**Neurospora crassa hsp70-2 non-chaperonin molecular chaperone ATPase [Q7RW06]**

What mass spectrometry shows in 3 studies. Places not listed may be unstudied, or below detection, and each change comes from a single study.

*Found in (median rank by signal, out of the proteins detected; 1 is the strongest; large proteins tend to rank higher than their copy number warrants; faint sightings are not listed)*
cultured cells; rank 24 of 3200 (2 studies, 13 to 35)
mycelium; rank 29 of 3600 (1 study)
conidia; rank 38 of 3600 (1 study)